## cec-5 (Chromo domain-containing protein), Caenorhabditis elegans

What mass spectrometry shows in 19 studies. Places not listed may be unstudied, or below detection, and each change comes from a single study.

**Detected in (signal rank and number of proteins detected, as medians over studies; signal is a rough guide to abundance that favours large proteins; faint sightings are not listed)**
- young adult: no. 1300 of 5200 (2 studies, 1100 to 1500)
- gonad: no. 940 of 2500 (1 study)
- whole animal: no. 1500 of 4700 (4 studies, 1500 to 2200)
- adult worm: no. 1200 of 1900 (1 study)
- whole organism: no. 1900 of 4500 (5 studies, 1300 to 2000)
- whole body: no. 2500 of 5100 (4 studies, 1400 to 3100)

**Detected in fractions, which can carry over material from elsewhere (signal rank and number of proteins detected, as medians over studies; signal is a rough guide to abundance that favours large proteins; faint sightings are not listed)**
- whole animal, insoluble fraction: no. 640 of 3900 (1 study)

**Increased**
- adult day 10 vs adult day 1 [single whole adult Caenorhabditis elegans worms]: 2.2x (n=10)
- adult day 10 vs adult day 5 [single whole adult Caenorhabditis elegans worms]: 2.5x (n=10)
- UV-B (60 mJ/cm2, 6 h) vs mock treatment [whole L1 larvae of Caenorhabditis elegans lin-52(n771) mutants]: 1.6x (n=5)
- day 6 vs day 0, wild type [insoluble protein aggregates from Caenorhabditis elegans]: 2.3x (n=3)
- ufd-3 mutant vs wild type [whole Caenorhabditis elegans worms]: 1.7x (n=3)

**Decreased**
- day 5 vs day 1 of adulthood, wild type [whole adult C. elegans worms]: 1.7x (n=4)
- daf-2(e1370) vs wild type, both at day 15 of adulthood [whole adult C. elegans worms]: 3x (n=4)
- rpn-6 RNAi vs empty vector RNAi [whole day 5 adult Caenorhabditis elegans worms]: 2x (n=3)

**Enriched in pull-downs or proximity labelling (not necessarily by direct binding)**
- UFD-3 TurboID pull-down vs no TurboID control [streptavidin pull-downs from Caenorhabditis elegans worms]: 8.7x (n=3)

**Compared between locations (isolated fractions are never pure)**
- gonad vs intestine, single-worm tissue [Caenorhabditis elegans]: 9.9x higher (n=6)
- gonad vs intestine, tissue pooled from five worms [Caenorhabditis elegans]: 3.2x higher (n=4)
- gonad vs intestine [Caenorhabditis elegans]: 10x higher (n=3)